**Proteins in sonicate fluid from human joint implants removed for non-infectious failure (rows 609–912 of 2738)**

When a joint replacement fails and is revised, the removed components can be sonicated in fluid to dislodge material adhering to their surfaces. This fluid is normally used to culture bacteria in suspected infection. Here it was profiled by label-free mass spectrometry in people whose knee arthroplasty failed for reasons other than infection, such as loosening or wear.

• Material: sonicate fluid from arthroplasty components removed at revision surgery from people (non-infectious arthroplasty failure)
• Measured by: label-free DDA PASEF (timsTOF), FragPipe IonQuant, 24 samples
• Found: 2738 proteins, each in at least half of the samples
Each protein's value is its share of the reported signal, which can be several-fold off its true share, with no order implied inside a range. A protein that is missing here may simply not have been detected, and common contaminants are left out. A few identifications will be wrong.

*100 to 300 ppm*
gene	accession	description
ACO1	P21399	Cytoplasmic aconitate hydratase
ACTG1	P63261	Actin, cytoplasmic 2
ADD1	P35611	Alpha-adducin
AKR1C3	P42330	Aldo-keto reductase family 1 member C3
AP2A2	O94973	AP-2 complex subunit alpha-2
ARCN1	P48444	Coatomer subunit delta
ARPC5	O15511	Actin-related protein 2/3 complex subunit 5
ATP5F1C	P36542	ATP synthase F(1) complex subunit gamma, mitochondrial
ATP5MG	O75964	ATP synthase F(0) complex subunit g, mitochondrial
ATP6V1E1	P36543	V-type proton ATPase subunit E 1
ATP6V1G1	O75348	V-type proton ATPase subunit G 1
ATP6V1H	Q9UI12	V-type proton ATPase subunit H
BASP1	P80723	Brain acid soluble protein 1
CALD1	Q05682	Caldesmon
CALM1	P0DP23	Calmodulin-1
CAPZA2	P47755	F-actin-capping protein subunit alpha-2
CD36	P16671	Platelet glycoprotein 4
CD5L	O43866	CD5 antigen-like
CES1	P23141	Liver carboxylesterase 1
COLGALT1	Q8NBJ5	Procollagen galactosyltransferase 1
COMT	P21964	Catechol O-methyltransferase
COPB1	P53618	Coatomer subunit beta
COPB2	P35606	Coatomer subunit beta'
CORO1B	Q9BR76	Coronin-1B
COTL1	Q14019	Coactosin-like protein
COX6C	P09669	Cytochrome c oxidase subunit 6C
CPNE3	O75131	Copine-3
CRYAB	P02511	Alpha-crystallin B chain
CYRIB	Q9NUQ9	CYFIP-related Rac1 interactor B
DDX39B	Q13838	Spliceosome RNA helicase DDX39B
DDX3X	O00571	ATP-dependent RNA helicase DDX3X
DNM2	P50570	Dynamin-2
DPT	Q07507	Dermatopontin
ECHS1	P30084	Enoyl-CoA hydratase, mitochondrial
EEF1D	P29692	Elongation factor 1-delta
EHD4	Q9H223	EH domain-containing protein 4
EIF3A	Q14152	Eukaryotic translation initiation factor 3 subunit A
EIF4G1	Q04637	Eukaryotic translation initiation factor 4 gamma 1
EPRS1	P07814	Bifunctional glutamate/proline--tRNA ligase
EPX	P11678	Eosinophil peroxidase
ERP44	Q9BS26	Endoplasmic reticulum resident protein 44
GLUL	P15104	Glutamine synthetase
GOT2	P00505	Aspartate aminotransferase, mitochondrial
GPX3	P22352	Glutathione peroxidase 3
H2AC6	Q93077	Histone H2A type 1-C
HM13	Q8TCT9	Signal peptide peptidase
HSD17B10	Q99714	3-hydroxyacyl-CoA dehydrogenase type-2
HSD17B12	Q53GQ0	Very-long-chain 3-oxoacyl-CoA reductase
IGHV1-18	A0A0C4DH31	Immunoglobulin heavy variable 1-18
IQGAP2	Q13576	Ras GTPase-activating-like protein IQGAP2
JCHAIN	P01591	Immunoglobulin J chain
LASP1	Q14847	LIM and SH3 domain protein 1
LIPA	P38571	Lysosomal acid lipase/cholesteryl ester hydrolase
LONP1	P36776	Lon protease homolog, mitochondrial
MAPK1	P28482	Mitogen-activated protein kinase 1
MT-CO2	P00403	Cytochrome c oxidase subunit 2
MTHFD1	P11586	C-1-tetrahydrofolate synthase, cytoplasmic
MYDGF	Q969H8	Myeloid-derived growth factor
MYO1F	O00160	Unconventional myosin-If
NARS1	O43776	Asparagine--tRNA ligase, cytoplasmic
NIBAN2	Q96TA1	Protein Niban 2
PPP1CA	P62136	Serine/threonine-protein phosphatase PP1-alpha catalytic subunit
PPT1	P50897	Palmitoyl-protein thioesterase 1
PRG2	P13727	Bone marrow proteoglycan
PRPS1	P60891	Ribose-phosphate pyrophosphokinase 1
PRTN3	P24158	Myeloblastin
PSMA2	P25787	Proteasome subunit alpha type-2
PSMA6	P60900	Proteasome subunit alpha type-6
PSMB1	P20618	Proteasome subunit beta type-1
PSMB4	P28070	Proteasome subunit beta type-4
PSMC2	P35998	26S proteasome regulatory subunit 7
PSMD3	O43242	26S proteasome non-ATPase regulatory subunit 3
RHOG	P84095	Rho-related GTP-binding protein RhoG
RNASE3	P12724	Eosinophil cationic protein
RPL13A	P40429	Large ribosomal subunit protein uL13
RPL22	P35268	Large ribosomal subunit protein eL22
RPL30	P62888	Large ribosomal subunit protein eL30
RPS14	P62263	Small ribosomal subunit protein uS11
RPS20	P60866	Small ribosomal subunit protein uS10
RPS6	P62753	Small ribosomal subunit protein eS6
SEPTIN11	Q9NVA2	Septin-11
SERPINA6	P08185	Corticosteroid-binding globulin
SET	Q01105	Protein SET
SOD1	P00441	Superoxide dismutase [Cu-Zn]
SPARC	P09486	SPARC
STT3A	P46977	Dolichyl-diphosphooligosaccharide--protein glycosyltransferase subunit STT3A
TCIRG1	Q13488	V-type proton ATPase 116 kDa subunit a 3
THBS2	P35442	Thrombospondin-2
TUBB2A	Q13885	Tubulin beta-2A chain
TWF2	Q6IBS0	Twinfilin-2
UGGT1	Q9NYU2	UDP-glucose:glycoprotein glucosyltransferase 1
VDAC3	Q9Y277	Non-selective voltage-gated ion channel VDAC3
XPO1	O14980	Exportin-1
YBX1	P67809	Y-box-binding protein 1

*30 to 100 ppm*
gene	accession	protein_name
AARS1	P49588	Alanine--tRNA ligase, cytoplasmic
ACOT9	Q9Y305	Acyl-coenzyme A thioesterase 9, mitochondrial
ACP5	P13686	Tartrate-resistant acid phosphatase type 5
ADGRE5	P48960	Adhesion G protein-coupled receptor E5
ADH5	P11766	Alcohol dehydrogenase class-3
AK2	P54819	Adenylate kinase 2, mitochondrial
AKR7A2	O43488	Aflatoxin B1 aldehyde reductase member 2
ALAD	P13716	Delta-aminolevulinic acid dehydratase
ANGPTL2	Q9UKU9	Angiopoietin-related protein 2
ANP32B	Q92688	Acidic leucine-rich nuclear phosphoprotein 32 family member B
AP1B1	Q10567	AP-1 complex subunit beta-1
APEX1	P27695	DNA repair nuclease/redox regulator APEX1
APRT	P07741	Adenine phosphoribosyltransferase
ARHGAP1	Q07960	Rho GTPase-activating protein 1
ATP1B3	P54709	Sodium/potassium-transporting ATPase subunit beta-3
ATP2B4	P23634	Plasma membrane calcium-transporting ATPase 4
ATP6V0C	P27449	V-type proton ATPase 16 kDa proteolipid subunit c
BCAT1	P54687	Branched-chain-amino-acid aminotransferase, cytosolic
BPGM	P07738	Bisphosphoglycerate mutase
BSG	P35613	Basigin
C4BPB	P20851	C4b-binding protein beta chain
CAST	P20810	Calpastatin
CD109	Q6YHK3	CD109 antigen
CD9	P21926	CD9 antigen
CDC37	Q16543	Hsp90 co-chaperone Cdc37
CHAD	O15335	Chondroadherin
CLIC4	Q9Y696	Chloride intracellular channel protein 4
CMPK1	P30085	UMP-CMP kinase
COL4A1	P02462	Collagen alpha-1(IV) chain
COL4A2	P08572	Collagen alpha-2(IV) chain
CPNE1	Q99829	Copine-1
CRIP1	P50238	Cysteine-rich protein 1
CST3	P01034	Cystatin-C
CTSS	P25774	Cathepsin S
CYB5R1	Q9UHQ9	NADH-cytochrome b5 reductase 1
DARS1	P14868	Aspartate--tRNA ligase, cytoplasmic
DCTN2	Q13561	Dynactin subunit 2
DECR1	Q16698	2,4-dienoyl-CoA reductase [(3E)-enoyl-CoA-producing], mitochondrial
DLD	P09622	Dihydrolipoyl dehydrogenase, mitochondrial
DSTN	P60981	Destrin
ECH1	Q13011	Delta(3,5)-Delta(2,4)-dienoyl-CoA isomerase, mitochondrial
EEF1B2	P24534	Elongation factor 1-beta
EHD1	Q9H4M9	EH domain-containing protein 1
EIF2S1	P05198	Eukaryotic translation initiation factor 2 subunit 1
EIF2S3	P41091	Eukaryotic translation initiation factor 2 subunit 3
EIF3B	P55884	Eukaryotic translation initiation factor 3 subunit B
EIF3C	Q99613	Eukaryotic translation initiation factor 3 subunit C
EIF3L	Q9Y262	Eukaryotic translation initiation factor 3 subunit L
EMILIN1	Q9Y6C2	EMILIN-1
ERAP1	Q9NZ08	Endoplasmic reticulum aminopeptidase 1
ETFB	P38117	Electron transfer flavoprotein subunit beta
FABP3	P05413	Fatty acid-binding protein, heart
FBLN2	P98095	Fibulin-2
FCGRT	P55899	IgG receptor FcRn large subunit p51
FERMT2	Q96AC1	Fermitin family homolog 2
FH	P07954	Fumarate hydratase, mitochondrial
FKBP1A	P62942	Peptidyl-prolyl cis-trans isomerase FKBP1A
FLII	Q13045	Protein flightless-1 homolog
FLOT1	O75955	Flotillin-1
GAA	P10253	Lysosomal alpha-glucosidase
GARS1	P41250	Glycine--tRNA ligase
GBE1	Q04446	1,4-alpha-glucan-branching enzyme
GLO1	Q04760	Lactoylglutathione lyase
GMFG	O60234	Glia maturation factor gamma
GNB1	P62873	Guanine nucleotide-binding protein G(I)/G(S)/G(T) subunit beta-1
GPD1	P21695	Glycerol-3-phosphate dehydrogenase [NAD(+)], cytoplasmic
GPD2	P43304	Glycerol-3-phosphate dehydrogenase, mitochondrial
GRHPR	Q9UBQ7	Glyoxylate reductase/hydroxypyruvate reductase
GSR	P00390	Glutathione reductase, mitochondrial
GSTK1	Q9Y2Q3	Glutathione S-transferase kappa 1
HABP2	Q14520	Factor VII-activating protease
HADH	Q16836	Hydroxyacyl-coenzyme A dehydrogenase, mitochondrial
HNRNPUL2	Q1KMD3	Heterogeneous nuclear ribonucleoprotein U-like protein 2
HP1BP3	Q5SSJ5	Heterochromatin protein 1-binding protein 3
HPR	P00739	Haptoglobin-related protein
HSD17B11	Q8NBQ5	Estradiol 17-beta-dehydrogenase 11
IFI16	Q16666	Gamma-interferon-inducible protein 16
IFI30	P13284	Gamma-interferon-inducible lysosomal thiol reductase
IGF2R	P11717	Cation-independent mannose-6-phosphate receptor
IGHV1-69	P01742	Immunoglobulin heavy variable 1-69
IGHV3-49	A0A0A0MS15	Immunoglobulin heavy variable 3-49
IGHV5-51	A0A0C4DH38	Immunoglobulin heavy variable 5-51
IGHV6-1	A0A0B4J1U7	Immunoglobulin heavy variable 6-1
IGKV1-39	P01597	Immunoglobulin kappa variable 1-39
IGKV1-5	P01602	Immunoglobulin kappa variable 1-5
IGKV1-8	A0A0C4DH67	Immunoglobulin kappa variable 1-8
IGKV2D-24	A0A075B6R9	Probable non-functional immunoglobulin kappa variable 2D-24
IGKV3D-15	A0A087WSY6	Immunoglobulin kappa variable 3D-15
IGLV1-47	P01700	Immunoglobulin lambda variable 1-47
IGLV3-10	A0A075B6K4	Immunoglobulin lambda variable 3-10
IGLV3-21	P80748	Immunoglobulin lambda variable 3-21
ILF2	Q12905	Interleukin enhancer-binding factor 2
ILF3	Q12906	Interleukin enhancer-binding factor 3
ILK	Q13418	Scaffold protein ILK
KIF5B	P33176	Kinesin-1 heavy chain
KRT18	P05783	Keratin, type I cytoskeletal 18
LAMC1	P11047	Laminin subunit gamma-1
LGMN	Q99538	Legumain
LMAN1	P49257	Protein ERGIC-53
LMAN2	Q12907	Vesicular integral-membrane protein VIP36
LOX	P28300	Protein-lysine 6-oxidase
LRRC59	Q96AG4	Leucine-rich repeat-containing protein 59
MAPRE1	Q15691	Microtubule-associated protein RP/EB family member 1
MATR3	P43243	Matrin-3
MFGE8	Q08431	Lactadherin
MGP	P08493	Matrix Gla protein
MGST3	O14880	Glutathione S-transferase 3, mitochondrial
MTCH2	Q9Y6C9	Mitochondrial carrier homolog 2
MYADM	Q96S97	Myeloid-associated differentiation marker
MYH10	P35580	Myosin-10
NACA	E9PAV3	Nascent polypeptide-associated complex subunit alpha, muscle-specific form
NANS	Q9NR45	N-acetylneuraminate-9-phosphate synthase
NAP1L1	P55209	Nucleosome assembly protein 1-like 1
NAP1L4	Q99733	Nucleosome assembly protein 1-like 4
NAPA	P54920	Alpha-soluble NSF attachment protein
NCF1	P14598	Neutrophil cytosol factor 1
NCF2	P19878	Neutrophil cytosol factor 2
NDRG1	Q92597	Protein NDRG1
NDUFS3	O75489	NADH dehydrogenase [ubiquinone] iron-sulfur protein 3, mitochondrial
NNMT	P40261	Nicotinamide N-methyltransferase
NOP56	O00567	Nucleolar protein 56
NPC2	P61916	NPC intracellular cholesterol transporter 2
NPEPPS	P55786	Puromycin-sensitive aminopeptidase
NSF	P46459	Vesicle-fusing ATPase
NUCB1	Q02818	Nucleobindin-1
OLA1	Q9NTK5	Obg-like ATPase 1
OLFML3	Q9NRN5	Olfactomedin-like protein 3
P4HA1	P13674	Prolyl 4-hydroxylase subunit alpha-1
PAFAH1B1	P43034	Platelet-activating factor acetylhydrolase IB subunit beta
PAFAH1B2	P68402	Platelet-activating factor acetylhydrolase IB subunit alpha2
PARP1	P09874	Poly [ADP-ribose] polymerase 1
PCK2	Q16822	Phosphoenolpyruvate carboxykinase [GTP], mitochondrial
PCMT1	P22061	Protein-L-isoaspartate(D-aspartate) O-methyltransferase
PCYOX1	Q9UHG3	Prenylcysteine oxidase 1
PDHB	P11177	Pyruvate dehydrogenase E1 component subunit beta, mitochondrial
PEPD	P12955	Xaa-Pro dipeptidase
PLS3	P13797	Plastin-3
PRKAR1A	P10644	cAMP-dependent protein kinase type I-alpha regulatory subunit
PSMA3	P25788	Proteasome subunit alpha type-3
PSMA4	P25789	Proteasome subunit alpha type-4
PSMA5	P28066	Proteasome subunit alpha type-5
PSMB3	P49720	Proteasome subunit beta type-3
PSMC1	P62191	26S proteasome regulatory subunit 4
PSMC3	P17980	26S proteasome regulatory subunit 6A
PSMD11	O00231	26S proteasome non-ATPase regulatory subunit 11
PSMD2	Q13200	26S proteasome non-ATPase regulatory subunit 2
PSMD6	Q15008	26S proteasome non-ATPase regulatory subunit 6
PZP	P20742	Pregnancy zone protein
RAC1	P63000	Ras-related C3 botulinum toxin substrate 1
RALB	P11234	Ras-related protein Ral-B
RALY	Q9UKM9	RNA-binding protein Raly
RNPEP	Q9H4A4	Aminopeptidase B
RPL14	P50914	Large ribosomal subunit protein eL14
RPL17	P18621	Large ribosomal subunit protein uL22
RPL21	P46778	Large ribosomal subunit protein eL21
RPL23	P62829	Large ribosomal subunit protein uL14
RPL23A	P62750	Large ribosomal subunit protein uL23
RPL26	P61254	Large ribosomal subunit protein uL24
RPL28	P46779	Large ribosomal subunit protein eL28
RPL32	P62910	Large ribosomal subunit protein eL32
RPL8	P62917	Large ribosomal subunit protein uL2
RPS10	P46783	Small ribosomal subunit protein eS10
RPS12	P25398	Small ribosomal subunit protein eS12
RPS17	P08708	Small ribosomal subunit protein eS17
RPS19	P39019	Small ribosomal subunit protein eS19
RPS21	P63220	Small ribosomal subunit protein eS21
RPS23	P62266	Small ribosomal subunit protein uS12
RPS24	P62847	Small ribosomal subunit protein eS24
RPS25	P62851	Small ribosomal subunit protein eS25
RPS5	P46782	Small ribosomal subunit protein uS7
RSU1	Q15404	Ras suppressor protein 1
RTN3	O95197	Reticulon-3
SDHB	P21912	Succinate dehydrogenase [ubiquinone] iron-sulfur subunit, mitochondrial
SEC11A	P67812	Signal peptidase complex catalytic subunit SEC11A
SEC23A	Q15436	Protein transport protein Sec23A
SEC31A	O94979	Protein transport protein Sec31A
SEPTIN9	Q9UHD8	Septin-9
SERPINA10	Q9UK55	Protein Z-dependent protease inhibitor
SERPINA5	P05154	Plasma serine protease inhibitor
SERPINA7	P05543	Thyroxine-binding globulin
SERPINE1	P05121	Plasminogen activator inhibitor 1
SH3BGRL	O75368	Adapter SH3BGRL
SLC25A6	P12236	ADP/ATP translocase 3
SLC3A2	P08195	Amino acid transporter heavy chain SLC3A2
SNRPB	P14678	Small nuclear ribonucleoprotein-associated proteins B and B'
SPCS2	Q15005	Signal peptidase complex subunit 2
SRSF2	Q01130	Serine/arginine-rich splicing factor 2
SSBP1	Q04837	Single-stranded DNA-binding protein, mitochondrial
SSR1	P43307	Translocon-associated protein subunit alpha
SSR4	P51571	Translocon-associated protein subunit delta
SUCLG1	P53597	Succinate--CoA ligase [ADP/GDP-forming] subunit alpha, mitochondrial
SURF4	O15260	Surfeit locus protein 4
SYNCRIP	O60506	Heterogeneous nuclear ribonucleoprotein Q
TAGLN	Q01995	Transgelin
TBXAS1	P24557	Thromboxane-A synthase
THBS4	P35443	Thrombospondin-4
TMED9	Q9BVK6	Transmembrane emp24 domain-containing protein 9
TPM1	P09493	Tropomyosin alpha-1 chain
TPT1	P13693	Translationally-controlled tumor protein
TUBA1C	Q9BQE3	Tubulin alpha-1C chain
TXNL1	O43396	Thioredoxin-like protein 1
UBE2L3	P68036	Ubiquitin-conjugating enzyme E2 L3
UQCRFS1	P47985	Cytochrome b-c1 complex subunit Rieske, mitochondrial
USO1	O60763	General vesicular transport factor p115
USP14	P54578	Ubiquitin carboxyl-terminal hydrolase 14
USP5	P45974	Ubiquitin carboxyl-terminal hydrolase 5
VARS1	P26640	Valine--tRNA ligase
VCAN	P13611	Versican core protein
VPS26A	O75436	Vacuolar protein sorting-associated protein 26A
VPS29	Q9UBQ0	Vacuolar protein sorting-associated protein 29